cpxA, Sensor histidine kinase CpxA in Escherichia coli

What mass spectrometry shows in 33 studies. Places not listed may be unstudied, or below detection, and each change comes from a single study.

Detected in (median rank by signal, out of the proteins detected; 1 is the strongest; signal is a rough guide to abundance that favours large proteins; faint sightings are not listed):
* biofilm — rank 1100 of 2400 (1 study)
* cultured cells (Escherichia coli with Escherichia virus T7) — rank 1200 of 2700 (1 study)
* cultured cells — rank 1200 of 2100 (26 studies, middle half 1000 to 1400)
* cultured cells (Escherichia coli with Escherichia phage hildybeyeler) — rank 1400 of 2400 (1 study)

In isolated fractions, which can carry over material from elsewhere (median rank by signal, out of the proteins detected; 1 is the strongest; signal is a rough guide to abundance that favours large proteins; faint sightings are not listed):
* cultured cells, protein aggregates — rank 120 of 2400 (1 study)
* cultured cells, membrane vesicles, gradient fraction 4 — rank 350 of 2000 (1 study)
* cultured cells, membrane vesicles, gradient fraction 3 — rank 340 of 1600 (1 study)
* cultured cells, membrane vesicles, gradient fraction 5 — rank 400 of 2000 (1 study)
* cultured cells, membranes — rank 430 of 1600 (2 studies, 310 to 550)
* cultured cells, membrane vesicles — rank 430 of 1500 (1 study)
* cultured cells, membrane vesicles, gradient fraction 6 — rank 490 of 2000 (1 study)
* cultured cells, membrane vesicles, gradient fraction 7 — rank 590 of 2000 (1 study)

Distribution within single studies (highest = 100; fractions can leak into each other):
* fractions of cultured cells: membrane vesicles, gradient fraction 4 100, membrane vesicles, gradient fraction 3 89, membrane vesicles, gradient fraction 5 82, membrane vesicles, gradient fraction 2 64, down to membrane vesicles, gradient fraction 8 36
* fractions of cultured cells: Tris/SDS-soluble fraction 100, Tris/Triton X-100-soluble fraction 73

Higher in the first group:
* periplasmic hGH production (Hbp signal peptide) vs empty vector [Escherichia coli W3110 Δrha cells carrying a rhamnose-inducible expression vector, grown in LB]: quantified only in Hbp-hGH (n=3)
* human serum vs RPMI medium, 2 h [Escherichia coli clinical strain MS14384 cells]: 2.8× (n=6)
* human serum vs RPMI medium, 2 h [Escherichia coli clinical strain MS14387 cells]: 2.3× (n=6)

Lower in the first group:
* lon E240K suppressor vs rnpA49 parent, both at 40 C [Escherichia coli K-12 MG1655 cultures]: 1.3× (n=2)

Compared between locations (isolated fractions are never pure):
* Tris/Triton X-100-soluble fraction vs Tris-soluble fraction [Escherichia coli K-12 MG1655 cells grown in LB to early stationary phase]: quantified only in Triton-soluble (n=3)
* Tris/SDS-soluble fraction vs Tris-soluble fraction [Escherichia coli K-12 MG1655 cells grown in LB to early stationary phase]: quantified only in SDS-soluble (n=3)